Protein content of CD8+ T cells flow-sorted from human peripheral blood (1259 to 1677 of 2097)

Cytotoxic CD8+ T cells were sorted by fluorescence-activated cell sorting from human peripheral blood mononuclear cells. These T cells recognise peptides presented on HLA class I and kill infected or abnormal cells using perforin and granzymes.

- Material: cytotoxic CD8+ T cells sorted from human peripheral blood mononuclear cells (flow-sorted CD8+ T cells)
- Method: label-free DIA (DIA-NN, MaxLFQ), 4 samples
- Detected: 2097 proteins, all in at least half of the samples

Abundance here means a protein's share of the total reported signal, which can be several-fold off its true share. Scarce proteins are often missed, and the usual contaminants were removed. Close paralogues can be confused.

- Lysosomal protective protein (CTSA); 60 ppm
- Tubulin--tyrosine ligase-like protein 12 (TTLL12); 60 ppm
- Signal recognition particle subunit SRP68 (SRP68); 60 ppm
- ATP synthase F(1) complex subunit delta, mitochondrial (ATP5F1D); 60 ppm
- Serine/arginine-rich splicing factor 9 (SRSF9); 60 ppm
- Acyl-protein thioesterase 2 (LYPLA2); 60 ppm
- Protein kinase C and casein kinase substrate in neurons protein 2 (PACSIN2); 60 ppm
- Signal transducer and activator of transcription 3 (STAT3); 60 ppm
- Serine-protein kinase ATM (ATM); 60 ppm
- Epidermal growth factor receptor substrate 15-like 1 (EPS15L1); 59 ppm
- Lon protease homolog, mitochondrial (LONP1); 59 ppm
- LRP chaperone MESD (MESD); 59 ppm
- DNA polymerase delta catalytic subunit (POLD1); 59 ppm
- Endophilin-A2 (SH3GL1); 59 ppm
- Vacuolar protein sorting-associated protein 35 (VPS35); 59 ppm
- Dolichyl-diphosphooligosaccharide--protein glycosyltransferase 48 kDa subunit (DDOST); 59 ppm
- Aldehyde dehydrogenase family 16 member A1 (ALDH16A1); 59 ppm
- Serine/threonine-protein kinase VRK1 (VRK1); 59 ppm
- Ras-related protein Ral-B (RALB); 59 ppm
- N-alpha-acetyltransferase 10 (NAA10); 58 ppm
- Dual specificity mitogen-activated protein kinase kinase 2 (MAP2K2); 58 ppm
- Lipopolysaccharide-responsive and beige-like anchor protein (LRBA); 58 ppm
- Superkiller complex protein 8 (SKIC8); 58 ppm
- 2',5'-phosphodiesterase 12 (PDE12); 58 ppm
- Isocitrate dehydrogenase [NAD] subunit beta, mitochondrial (IDH3B); 57 ppm
- Adenosine 5'-monophosphoramidase HINT2 (HINT2); 57 ppm, seen in 3 of 4
- Kinesin-1 heavy chain (KIF5B); 57 ppm
- Cleavage stimulation factor subunit 3 (CSTF3); 57 ppm
- Nuclear factor NF-kappa-B p100 subunit (NFKB2); 57 ppm
- E3 UFM1-protein ligase 1 (UFL1); 57 ppm
- Cleavage and polyadenylation specificity factor subunit 5 (NUDT21); 57 ppm
- Triokinase/FMN cyclase (TKFC); 57 ppm
- Branched-chain-amino-acid aminotransferase, mitochondrial (BCAT2); 57 ppm
- Stalled ribosome sensor GCN1 (GCN1); 57 ppm
- Serine/threonine-protein kinase Nek9 (NEK9); 57 ppm
- Adaptin ear-binding coat-associated protein 2 (NECAP2); 57 ppm
- PITH domain-containing protein 1 (PITHD1); 56 ppm
- Eukaryotic translation initiation factor 5B (EIF5B); 56 ppm
- MOB kinase activator 1B (MOB1B/MOB1A); 56 ppm
- Heme-binding protein 1 (HEBP1); 56 ppm
- Large ribosomal subunit protein eL36 (RPL36); 56 ppm
- Mitogen-activated protein kinase 3 (MAPK3); 56 ppm
- Peptidyl-prolyl cis-trans isomerase NIMA-interacting 4 (PIN4); 56 ppm
- Xaa-Pro aminopeptidase 1 (XPNPEP1); 56 ppm
- DENN domain-containing protein 1C (DENND1C); 56 ppm
- Transcription elongation factor SPT6 (SUPT6H); 56 ppm, seen in 3 of 4
- Phosphatidylinositol transfer protein beta isoform (PITPNB); 56 ppm, seen in 3 of 4
- Isochorismatase domain-containing protein 1 (ISOC1); 55 ppm
- Coatomer subunit beta (COPB1); 55 ppm
- 2',3'-cyclic-nucleotide 3'-phosphodiesterase (CNP); 55 ppm
- Integrin alpha-M (ITGAM); 55 ppm
- Unconventional myosin-XVIIIa (MYO18A); 55 ppm
- Ras-related protein R-Ras2 (RRAS2); 55 ppm
- 5'-3' exoribonuclease 2 (XRN2); 55 ppm
- Serine/threonine-protein phosphatase 2A 56 kDa regulatory subunit delta isoform (PPP2R5D); 55 ppm
- DNA topoisomerase 2-beta (TOP2B); 55 ppm
- Small nuclear ribonucleoprotein Sm D2 (SNRPD2); 55 ppm
- Interferon-induced GTP-binding protein Mx2 (MX2); 55 ppm
- Persulfide dioxygenase ETHE1, mitochondrial (ETHE1); 55 ppm
- Cell division cycle and apoptosis regulator protein 1 (CCAR1); 55 ppm
- Adapter SH3BGRL (SH3BGRL); 54 ppm
- Cleavage stimulation factor subunit 2 (CSTF2); 54 ppm
- Drebrin (DBN1); 54 ppm
- ATP synthase F(0) complex subunit g, mitochondrial (ATP5MG); 54 ppm
- Stromal interaction molecule 1 (STIM1); 54 ppm
- 2-oxoisovalerate dehydrogenase subunit alpha, mitochondrial (BCKDHA); 54 ppm
- Proteasome subunit beta type-5 (PSMB5); 54 ppm
- Flavin reductase (NADPH) (BLVRB); 54 ppm
- Beta-glucuronidase (GUSB); 54 ppm
- Lysophospholipase D GDPD3 (GDPD3); 53 ppm
- Phosphatidate cytidylyltransferase 2 (CDS2); 53 ppm
- SWI/SNF-related matrix-associated actin-dependent regulator of chromatin subfamily E member 1 (SMARCE1); 53 ppm
- Mannosyl-oligosaccharide glucosidase (MOGS); 53 ppm
- U4/U6 small nuclear ribonucleoprotein Prp3 (PRPF3); 53 ppm
- 1-phosphatidylinositol 4,5-bisphosphate phosphodiesterase gamma-1 (PLCG1); 53 ppm
- Synaptotagmin-like protein 1 (SYTL1); 53 ppm
- Large ribosomal subunit protein eL24 (RPL24); 53 ppm
- Ras-related protein Rab-2A (RAB2A); 53 ppm
- Structural maintenance of chromosomes flexible hinge domain-containing protein 1 (SMCHD1); 53 ppm
- Regulator of G-protein signaling 14 (RGS14); 53 ppm
- Peflin (PEF1); 52 ppm, seen in 2 of 4
- Flotillin-1 (FLOT1); 52 ppm
- Phosphatidylinositol-3-phosphatase SAC1 (SACM1L); 52 ppm
- Telomeric repeat-binding factor 2-interacting protein 1 (TERF2IP); 52 ppm
- UPF0696 protein C11orf68 (C11orf68); 52 ppm
- CTP synthase 1 (CTPS1); 52 ppm
- Ras-related protein Rab-1A (RAB1A); 52 ppm
- La-related protein 1 (LARP1); 52 ppm
- GMP synthase [glutamine-hydrolyzing] (GMPS); 52 ppm
- Protein phosphatase 1A (PPM1A); 52 ppm
- mRNA export factor RAE1 (RAE1); 52 ppm
- Synaptophysin-like protein 1 (SYPL1); 52 ppm
- Echinoderm microtubule-associated protein-like 3 (EML3); 52 ppm
- Transcriptional repressor p66-beta (GATAD2B); 51 ppm
- Protein DDI1 homolog 2 (DDI2); 51 ppm
- Large ribosomal subunit protein eL20 (RPL18A); 51 ppm
- U4/U6 small nuclear ribonucleoprotein Prp4 (PRPF4); 51 ppm
- Dedicator of cytokinesis protein 11 (DOCK11); 51 ppm
- Ataxin-2-like protein (ATXN2L); 51 ppm
- UMP-CMP kinase (CMPK1); 51 ppm
- Replication factor C subunit 2 (RFC2); 51 ppm
- Copper chaperone for superoxide dismutase (CCS); 50 ppm
- Ragulator complex protein LAMTOR1 (LAMTOR1); 50 ppm, seen in 3 of 4
- Omega-amidase NIT2 (NIT2); 50 ppm
- Hippocalcin-like protein 1 (HPCAL1); 50 ppm
- Palmitoyl-protein thioesterase ABHD10, mitochondrial (ABHD10); 50 ppm
- Plasma membrane calcium-transporting ATPase 4 (ATP2B4); 50 ppm
- Exportin-1 (XPO1); 50 ppm
- ADP-ribosylation factor-like protein 8A (ARL8A); 49 ppm
- ADP-ribosylation factor 4 (ARF4); 49 ppm
- General vesicular transport factor p115 (USO1); 49 ppm
- Mucin-like protein 1 (MUCL1); 49 ppm
- Engulfment and cell motility protein 2 (ELMO2); 49 ppm
- Fructose-1,6-bisphosphatase 1 (FBP1); 49 ppm
- Haloacid dehalogenase-like hydrolase domain-containing 5 (HDHD5); 49 ppm
- Heat shock protein 105 kDa (HSPH1); 49 ppm
- Zinc finger CCCH domain-containing protein 14 (ZC3H14); 49 ppm
- Myosin-6 (MYH6); 49 ppm
- Kinesin light chain 1 (KLC1); 49 ppm
- Serine/arginine-rich splicing factor 5 (SRSF5); 49 ppm
- Syntaxin-7 (STX7); 49 ppm
- Protein phosphatase 1 regulatory subunit 12A (PPP1R12A); 49 ppm
- CUGBP Elav-like family member 2 (CELF2); 49 ppm
- Vacuolar protein sorting-associated protein 4B (VPS4B); 48 ppm
- SNW domain-containing protein 1 (SNW1); 48 ppm
- Exportin-7 (XPO7); 48 ppm
- Glycylpeptide N-tetradecanoyltransferase 1 (NMT1); 48 ppm
- Malonate--CoA ligase ACSF3, mitochondrial (ACSF3); 48 ppm
- Leucyl-cystinyl aminopeptidase (LNPEP); 48 ppm
- Basigin (BSG); 48 ppm
- Early estrogen-induced gene 1 protein (EEIG1); 48 ppm, seen in 3 of 4
- Membrane-associated progesterone receptor component 2 (PGRMC2); 48 ppm
- KRR1 small subunit processome component homolog (KRR1); 48 ppm, seen in 3 of 4
- AP-2 complex subunit alpha-1 (AP2A1); 48 ppm
- Calumenin (CALU); 48 ppm
- Sister chromatid cohesion protein PDS5 homolog B (PDS5B); 48 ppm
- Crk-like protein (CRKL); 48 ppm
- E3 ubiquitin-protein ligase CBL (CBL); 48 ppm
- Arf-GAP with coiled-coil, ANK repeat and PH domain-containing protein 2 (ACAP2); 48 ppm
- Methylmalonate-semialdehyde/malonate-semialdehyde dehydrogenase [acylating], mitochondrial (ALDH6A1); 47 ppm
- Endoplasmic reticulum aminopeptidase 2 (ERAP2); 47 ppm
- CCR4-NOT transcription complex subunit 1 (CNOT1); 47 ppm
- Protein SON (SON); 47 ppm
- Ubiquitin-like-conjugating enzyme ATG3 (ATG3); 47 ppm, seen in 3 of 4
- Interferon-stimulated gene 20 kDa protein (ISG20); 47 ppm
- Cytochrome c oxidase subunit 6C (COX6C); 47 ppm, seen in 3 of 4
- 1-phosphatidylinositol 4,5-bisphosphate phosphodiesterase beta-2 (PLCB2); 47 ppm, seen in 3 of 4
- Negative elongation factor A (NELFA); 47 ppm
- Trifunctional purine biosynthetic protein adenosine-3 (GART); 47 ppm
- Kinesin-like protein KIF13B (KIF13B); 46 ppm, seen in 2 of 4
- WD repeat-containing protein 37 (WDR37); 46 ppm
- RUN and FYVE domain-containing protein 1 (RUFY1); 46 ppm
- Caprin-1 (CAPRIN1); 46 ppm
- G protein-coupled receptor kinase 6 (GRK6); 46 ppm
- Myeloid leukemia factor 2 (MLF2); 46 ppm, seen in 3 of 4
- Adenosine kinase (ADK); 46 ppm
- DNA-directed RNA polymerase II subunit RPB1 (POLR2A); 46 ppm
- Spermidine synthase (SRM); 46 ppm
- Dolichyl-diphosphooligosaccharide--protein glycosyltransferase subunit STT3A (STT3A); 46 ppm
- Eukaryotic peptide chain release factor subunit 1 (ETF1); 46 ppm
- Inositol monophosphatase 2 (IMPA2); 45 ppm, seen in 3 of 4
- Sister chromatid cohesion protein PDS5 homolog A (PDS5A); 45 ppm
- Deaminated glutathione amidase (NIT1); 45 ppm
- D-aminoacyl-tRNA deacylase 1 (DTD1); 45 ppm
- WD repeat-containing protein 44 (WDR44); 45 ppm
- Actin-binding LIM protein 1 (ABLIM1); 45 ppm
- Cell growth-regulating nucleolar protein (LYAR); 45 ppm
- Acyl-coenzyme A thioesterase 13 (ACOT13); 45 ppm
- Programmed cell death protein 6 (PDCD6); 45 ppm
- Aldehyde dehydrogenase, mitochondrial (ALDH2); 45 ppm, seen in 3 of 4
- 26S proteasome non-ATPase regulatory subunit 5 (PSMD5); 45 ppm
- Small glutamine-rich tetratricopeptide repeat-containing protein alpha (SGTA); 45 ppm, seen in 3 of 4
- Fatty acid synthase (FASN); 45 ppm
- Ubiquitin recognition factor in ER-associated degradation protein 1 (UFD1); 45 ppm
- Nuclear pore complex protein Nup107 (NUP107); 45 ppm
- Polypyrimidine tract-binding protein 3 (PTBP3); 45 ppm
- Serine/threonine-protein kinase Nek7 (NEK7); 45 ppm
- Oligoribonuclease, mitochondrial (REXO2); 45 ppm
- Polymerase delta-interacting protein 3 (POLDIP3); 45 ppm
- N(4)-(beta-N-acetylglucosaminyl)-L-asparaginase (AGA); 45 ppm
- Pre-mRNA-processing factor 40 homolog A (PRPF40A); 45 ppm
- CDK5 regulatory subunit-associated protein 3 (CDK5RAP3); 45 ppm
- Cytoskeleton-associated protein 4 (CKAP4); 45 ppm, seen in 3 of 4
- Ran-binding protein 3 (RANBP3); 44 ppm
- AP-3 complex subunit beta-1 (AP3B1); 44 ppm
- Dolichyl-diphosphooligosaccharide--protein glycosyltransferase subunit MAGT1 (MAGT1); 44 ppm
- Short/branched chain specific acyl-CoA dehydrogenase, mitochondrial (ACADSB); 44 ppm
- Eukaryotic translation initiation factor 3 subunit M (EIF3M); 44 ppm
- Cullin-4B (CUL4B); 44 ppm
- AP-3 complex subunit sigma-1 (AP3S1); 44 ppm
- Platelet endothelial cell adhesion molecule (PECAM1); 44 ppm
- Tumor protein D54 (TPD52L2); 44 ppm
- Ribosyldihydronicotinamide dehydrogenase [quinone] (NQO2); 43 ppm, seen in 2 of 4
- NADH-cytochrome b5 reductase 1 (CYB5R1); 43 ppm
- Importin-7 (IPO7); 43 ppm
- Stromal membrane-associated protein 2 (SMAP2); 43 ppm
- Endoplasmic reticulum-Golgi intermediate compartment protein 1 (ERGIC1); 43 ppm
- Dehydrogenase/reductase SDR family member 4 (DHRS4); 43 ppm
- Serine--tRNA ligase, mitochondrial (SARS2); 43 ppm
- Vesicle-associated membrane protein 3 (VAMP3); 43 ppm, seen in 3 of 4
- Mitochondrial-processing peptidase subunit alpha (PMPCA); 43 ppm
- Small ribosomal subunit protein eS24 (RPS24); 42 ppm
- Succinate-semialdehyde dehydrogenase, mitochondrial (ALDH5A1); 42 ppm
- Guanine nucleotide-binding protein G(s) subunit alpha isoforms XLas (GNAS); 42 ppm
- Kinectin (KTN1); 42 ppm
- N-alpha-acetyltransferase 50 (NAA50); 42 ppm, seen in 3 of 4
- RNA-binding protein FXR1 (FXR1); 42 ppm
- OTU domain-containing protein 4 (OTUD4); 42 ppm
- Dihydropyrimidine dehydrogenase [NADP(+)] (DPYD); 42 ppm, seen in 3 of 4
- GTP:AMP phosphotransferase AK3, mitochondrial (AK3); 42 ppm
- Charged multivesicular body protein 6 (CHMP6); 42 ppm, seen in 3 of 4
- TIP41-like protein (TIPRL); 42 ppm
- Di-N-acetylchitobiase (CTBS); 42 ppm
- Engulfment and cell motility protein 1 (ELMO1); 42 ppm
- Syntaxin-binding protein 2 (STXBP2); 42 ppm
- Crooked neck-like protein 1 (CRNKL1); 42 ppm
- FYVE, RhoGEF and PH domain-containing protein 3 (FGD3); 41 ppm
- Nuclear pore complex protein Nup214 (NUP214); 41 ppm
- Interferon-induced GTP-binding protein Mx1 (MX1); 41 ppm
- Vacuolar protein sorting-associated protein 16 homolog (VPS16); 41 ppm
- Tripartite motif-containing protein 29 (TRIM29); 41 ppm, seen in 2 of 4
- Transcriptional activator protein Pur-alpha (PURA); 41 ppm
- Secretory carrier-associated membrane protein 3 (SCAMP3); 41 ppm
- Forkhead box protein K1 (FOXK1); 41 ppm, seen in 3 of 4
- Serine/arginine-rich splicing factor 4 (SRSF4); 41 ppm, seen in 3 of 4
- Protein NipSnap homolog 1 (NIPSNAP1); 41 ppm
- WD repeat-containing protein 5 (WDR5); 41 ppm
- Transcription elongation factor SPT5 (SUPT5H); 41 ppm
- Protein canopy homolog 3 (CNPY3); 41 ppm
- YLP motif-containing protein 1 (YLPM1); 41 ppm
- Pro-cathepsin H (CTSH); 40 ppm
- 17S U2 SnRNP complex component HTATSF1 (HTATSF1); 40 ppm
- Developmentally-regulated GTP-binding protein 1 (DRG1); 40 ppm
- Rho guanine nucleotide exchange factor 18 (ARHGEF18); 40 ppm
- Rho GTPase-activating protein 9 (ARHGAP9); 40 ppm
- Peroxiredoxin-4 (PRDX4); 40 ppm
- Ubiquitin carboxyl-terminal hydrolase 9X (USP9X); 40 ppm
- AMP deaminase 2 (AMPD2); 40 ppm
- Calcium load-activated calcium channel (TMCO1); 40 ppm, seen in 2 of 4
- Cytohesin-1 (CYTH1); 40 ppm
- Protein canopy homolog 2 (CNPY2); 40 ppm
- STE20-like serine/threonine-protein kinase (SLK); 40 ppm
- CD2-associated protein (CD2AP); 40 ppm
- Ras GTPase-activating protein 3 (RASA3); 40 ppm, seen in 3 of 4
- Pyruvate dehydrogenase phosphatase regulatory subunit, mitochondrial (PDPR); 40 ppm, seen in 3 of 4
- Nuclear cap-binding protein subunit 1 (NCBP1); 40 ppm
- Ras-related protein Rab-18 (RAB18); 39 ppm
- F-box-like/WD repeat-containing protein TBL1XR1 (TBL1XR1); 39 ppm
- Coiled-coil domain-containing protein 6 (CCDC6); 39 ppm, seen in 2 of 4
- Ras GTPase-activating protein-binding protein 2 (G3BP2); 39 ppm
- Transmembrane emp24 domain-containing protein 5 (TMED5); 39 ppm, seen in 2 of 4
- BTB/POZ domain-containing protein KCTD12 (KCTD12); 39 ppm, seen in 2 of 4
- Pre-mRNA-splicing factor RBM22 (RBM22); 39 ppm
- Oxysterol-binding protein-related protein 8 (OSBPL8); 39 ppm
- CXXC motif containing zinc binding protein (CZIB); 39 ppm
- [Pyruvate dehydrogenase [acetyl-transferring]]-phosphatase 1, mitochondrial (PDP1); 39 ppm
- CGG triplet repeat-binding protein 1 (CGGBP1); 39 ppm
- A-kinase anchor protein 8 (AKAP8); 39 ppm
- Rho-associated protein kinase 1 (ROCK1); 39 ppm
- E3 ubiquitin-protein ligase HUWE1 (HUWE1); 39 ppm
- Symplekin (SYMPK); 39 ppm
- Scaffold attachment factor B2 (SAFB2); 38 ppm
- Sterile alpha motif domain-containing protein 9 (SAMD9); 38 ppm
- Stimulator of interferon genes protein (STING1); 38 ppm
- Aldehyde dehydrogenase family 3 member A2 (ALDH3A2); 38 ppm
- Peroxisomal multifunctional enzyme type 2 (HSD17B4); 38 ppm
- Splicing factor 3A subunit 2 (SF3A2); 38 ppm
- Dermokine (DMKN); 38 ppm, seen in 2 of 4
- Bifunctional coenzyme A synthase (COASY); 38 ppm
- Methylosome subunit pICln (CLNS1A); 38 ppm
- Nuclear autoantigen Sp-100 (SP100); 38 ppm, seen in 3 of 4
- Reticulocalbin-1 (RCN1); 37 ppm
- Ribosome-binding protein 1 (RRBP1); 37 ppm, seen in 3 of 4
- N-acetylglucosamine-6-sulfatase (GNS); 37 ppm
- Thioredoxin domain-containing protein 17 (TXNDC17); 37 ppm
- Nck-associated protein 1-like (NCKAP1L); 37 ppm
- Protein O-mannosyl-transferase TMTC3 (TMTC3); 37 ppm, seen in 3 of 4
- Striatin (STRN); 37 ppm
- Zinc finger CCHC domain-containing protein 8 (ZCCHC8); 37 ppm, seen in 3 of 4
- Protein kinase C beta type (PRKCB); 37 ppm
- Heme oxygenase 2 (HMOX2); 37 ppm
- Phosphatase and actin regulator 2 (PHACTR2); 37 ppm
- Serine/arginine-rich splicing factor 11 (SRSF11); 37 ppm
- WD repeat-containing protein 91 (WDR91); 37 ppm
- Junctional adhesion molecule A (F11R); 37 ppm, seen in 3 of 4
- Pancreatic alpha-amylase (AMY2A); 37 ppm
- E3 ubiquitin/ISG15 ligase TRIM25 (TRIM25); 37 ppm
- Lanosterol synthase (LSS); 37 ppm
- NADH dehydrogenase [ubiquinone] 1 beta subcomplex subunit 5, mitochondrial (NDUFB5); 36 ppm
- Integrin alpha-4 (ITGA4); 36 ppm
- Dehydrogenase/reductase SDR family member 1 (DHRS1); 36 ppm
- Kynurenine--oxoglutarate transaminase 3 (KYAT3); 36 ppm
- Casein kinase II subunit alpha (CSNK2A1); 36 ppm
- Synaptosomal-associated protein 23 (SNAP23); 36 ppm
- Protein phosphatase 1B (PPM1B); 36 ppm
- Activity-dependent neuroprotector homeobox protein (ADNP); 36 ppm
- Deubiquitinating protein VCPIP1 (VCPIP1); 36 ppm
- Leucine-rich repeat-containing protein 59 (LRRC59); 35 ppm
- Y-box-binding protein 3 (YBX3); 35 ppm
- Golgi apparatus protein 1 (GLG1); 35 ppm
- DNA fragmentation factor subunit alpha (DFFA); 35 ppm, seen in 3 of 4
- Enhancer of mRNA-decapping protein 4 (EDC4); 35 ppm, seen in 3 of 4
- Protein phosphatase 1 regulatory subunit 7 (PPP1R7); 35 ppm
- Beta-arrestin-2 (ARRB2); 35 ppm
- Isoleucine--tRNA ligase, cytoplasmic (IARS1); 35 ppm
- Methylosome protein WDR77 (WDR77); 35 ppm
- SWI/SNF-related matrix-associated actin-dependent regulator of chromatin subfamily A member 2 (SMARCA2); 35 ppm
- (3R)-3-hydroxyacyl-CoA dehydrogenase (HSD17B8); 35 ppm
- Microtubule-associated protein RP/EB family member 2 (MAPRE2); 35 ppm, seen in 3 of 4
- Acylglycerol kinase, mitochondrial (AGK); 35 ppm
- MOB kinase activator 3A (MOB3A); 35 ppm
- Ubiquitin-conjugating enzyme E2 K (UBE2K); 35 ppm
- Immunoglobulin-binding protein 1 (IGBP1); 35 ppm
- 26S proteasome non-ATPase regulatory subunit 9 (PSMD9); 35 ppm
- Galactokinase (GALK1); 35 ppm
- Mitogen-activated protein kinase 13 (MAPK13); 35 ppm, seen in 3 of 4
- Heterogeneous nuclear ribonucleoprotein H2 (HNRNPH2); 34 ppm
- Tumor necrosis factor alpha-induced protein 8-like protein 2 (TNFAIP8L2); 34 ppm
- Nuclear cap-binding protein subunit 3 (NCBP3); 34 ppm
- Dolichol-phosphate mannosyltransferase subunit 1 (DPM1); 34 ppm
- Pyridoxal kinase (PDXK); 34 ppm
- Myosin-10 (MYH10); 34 ppm, seen in 2 of 4
- NADH dehydrogenase [ubiquinone] 1 beta subcomplex subunit 11, mitochondrial (NDUFB11); 34 ppm
- Spliceosome-associated protein CWC15 homolog (CWC15); 34 ppm, seen in 2 of 4
- Perilipin-3 (PLIN3); 34 ppm
- Protein argonaute-2 (AGO2); 34 ppm
- Synaptobrevin homolog YKT6 (YKT6); 34 ppm
- Nicotinamide phosphoribosyltransferase (NAMPT); 34 ppm
- Ubiquitin-like FUBI-ribosomal protein eS30 fusion protein (FAU); 33 ppm
- eIF5-mimic protein 1 (BZW2); 33 ppm
- Lysosomal alpha-glucosidase (GAA); 33 ppm
- Receptor-type tyrosine-protein phosphatase epsilon (PTPRE); 33 ppm, seen in 2 of 4
- Acetyl-coenzyme A synthetase 2-like, mitochondrial (ACSS1); 33 ppm, seen in 3 of 4
- Putative hydrolase DDAH2 (DDAH2); 33 ppm
- Casein kinase II subunit alpha' (CSNK2A2); 33 ppm, seen in 2 of 4
- 2'-5'-oligoadenylate synthase 2 (OAS2); 33 ppm
- Nuclear transcription factor Y subunit gamma (NFYC); 33 ppm, seen in 3 of 4
- E3 ubiquitin-protein ligase TRIM21 (TRIM21); 33 ppm
- Thiopurine S-methyltransferase (TPMT); 33 ppm, seen in 3 of 4
- Apolipoprotein B receptor (APOBR); 33 ppm
- Sorbitol dehydrogenase (SORD); 33 ppm
- Pumilio homolog 1 (PUM1); 33 ppm, seen in 2 of 4
- Exosome complex component RRP45 (EXOSC9); 32 ppm
- N-acylethanolamine-hydrolyzing acid amidase (NAAA); 32 ppm
- Serine/threonine-protein phosphatase 6 regulatory subunit 3 (PPP6R3); 32 ppm, seen in 3 of 4
- Serine beta-lactamase-like protein LACTB, mitochondrial (LACTB); 32 ppm
- NADH dehydrogenase [ubiquinone] 1 alpha subcomplex subunit 9, mitochondrial (NDUFA9); 32 ppm
- Protein O-GlcNAcase (OGA); 32 ppm
- Glycerol-3-phosphate dehydrogenase, mitochondrial (GPD2); 32 ppm
- Solute carrier family 2, facilitated glucose transporter member 3 (SLC2A3); 32 ppm, seen in 3 of 4
- Translocon-associated protein subunit delta (SSR4); 32 ppm
- Nuclear protein localization protein 4 homolog (NPLOC4); 32 ppm
- Microfibrillar-associated protein 1 (MFAP1); 32 ppm
- ER membrane protein complex subunit 1 (EMC1); 31 ppm, seen in 3 of 4
- Glutamine--fructose-6-phosphate aminotransferase [isomerizing] 1 (GFPT1); 31 ppm
- Nuclear pore complex protein Nup133 (NUP133); 31 ppm
- NADH dehydrogenase [ubiquinone] 1 beta subcomplex subunit 10 (NDUFB10); 31 ppm
- ATPase GET3 (GET3); 31 ppm
- N-acetylneuraminate-9-phosphate synthase (NANS); 31 ppm
- 5'-AMP-activated protein kinase catalytic subunit alpha-1 (PRKAA1); 31 ppm
- Protein EVI2B (EVI2B); 31 ppm
- Serine/threonine-protein kinase MARK2 (MARK2); 31 ppm, seen in 3 of 4
- Ras-related protein Rab-4B (RAB4B); 31 ppm, seen in 3 of 4
- Nucleobindin-1 (NUCB1); 31 ppm
- DCC-interacting protein 13-alpha (APPL1); 31 ppm
- Protein HTATIP2 (HTATIP2); 31 ppm
- Tyrosine-protein phosphatase non-receptor type 1 (PTPN1); 31 ppm
- Ubiquitin carboxyl-terminal hydrolase isozyme L3 (UCHL3); 31 ppm, seen in 3 of 4
- Cathepsin Z (CTSZ); 31 ppm
- Epiplakin (EPPK1); 31 ppm
- UDP-glucose 6-dehydrogenase (UGDH); 31 ppm
- Transcriptional repressor p66-alpha (GATAD2A); 31 ppm
- Ubiquitin-associated protein 2-like (UBAP2L); 31 ppm, seen in 3 of 4
- Zinc finger CCCH domain-containing protein 11A (ZC3H11A); 31 ppm, seen in 3 of 4
- Transmembrane protein 205 (TMEM205); 31 ppm
- CD2 antigen cytoplasmic tail-binding protein 2 (CD2BP2); 31 ppm
- Tumor necrosis factor alpha-induced protein 8 (TNFAIP8); 30 ppm, seen in 3 of 4
- Proto-oncogene vav (VAV1); 30 ppm
- Selenocysteine-specific elongation factor (EEFSEC); 30 ppm
- Ferrochelatase, mitochondrial (FECH); 30 ppm
- Chromatin target of PRMT1 protein (CHTOP); 30 ppm
- MICOS complex subunit MIC27 (APOOL); 30 ppm, seen in 3 of 4
- Protein argonaute-1 (AGO1); 30 ppm
- Ataxin-10 (ATXN10); 30 ppm
- Actin-binding protein WASF2 (WASF2); 30 ppm, seen in 2 of 4
- Cyclin-dependent kinase 11B (CDK11B/CDK11A); 30 ppm
- THO complex subunit 6 (THOC6); 30 ppm
- Cytochrome c oxidase subunit 5A, mitochondrial (COX5A); 30 ppm, seen in 3 of 4
- BOS complex subunit NCLN (NCLN); 30 ppm, seen in 3 of 4
- Methionine aminopeptidase 1 (METAP1); 30 ppm
- Signal peptide peptidase (HM13); 30 ppm
- Exosome complex exonuclease RRP44 (DIS3); 30 ppm
- Regulator of G-protein signaling 3 (RGS3); 29 ppm
- GEM-interacting protein (GMIP); 29 ppm
- Rho GTPase-activating protein 15 (ARHGAP15); 29 ppm
- Apolipoprotein L3 (APOL3); 29 ppm
- CNK3/IPCEF1 fusion protein (CNK3/IPCEF1/IPCEF1); 29 ppm
- RNA-binding protein 15 (RBM15); 29 ppm
- Chromodomain-helicase-DNA-binding protein 4 (CHD4); 29 ppm
- Actin-related protein 2/3 complex subunit 5-like protein (ARPC5L); 29 ppm, seen in 3 of 4
- Mitochondrial antiviral-signaling protein (MAVS); 29 ppm
- WW domain-binding protein 2 (WBP2); 29 ppm
- Negative elongation factor E (NELFE); 29 ppm
- Apolipoprotein L2 (APOL2); 29 ppm
- DNA repair protein RAD50 (RAD50); 29 ppm
- Phosphatidylinositol 3-kinase catalytic subunit type 3 (PIK3C3); 29 ppm
- Serine/arginine-rich splicing factor 10 (SRSF10); 29 ppm
- Integrin beta-1 (ITGB1); 29 ppm
- Nesprin-2 (SYNE2); 29 ppm
- Nucleolar RNA helicase 2 (DDX21); 29 ppm
- Saccharopine dehydrogenase-like oxidoreductase (SCCPDH); 28 ppm
- ATPase family AAA domain-containing protein 3A (ATAD3A); 28 ppm
- Dynein light chain 2, cytoplasmic (DYNLL2); 28 ppm, seen in 3 of 4
- Ras-related protein Rab-8A (RAB8A); 28 ppm
- Glycerol-3-phosphate phosphatase (PGP); 28 ppm, seen in 3 of 4
- RNA 3'-terminal phosphate cyclase (RTCA); 28 ppm, seen in 3 of 4
- Small nuclear ribonucleoprotein Sm D1 (SNRPD1); 28 ppm
- Pre-mRNA-splicing regulator WTAP (WTAP); 28 ppm, seen in 3 of 4
- DNA methyltransferase 1-associated protein 1 (DMAP1); 28 ppm, seen in 3 of 4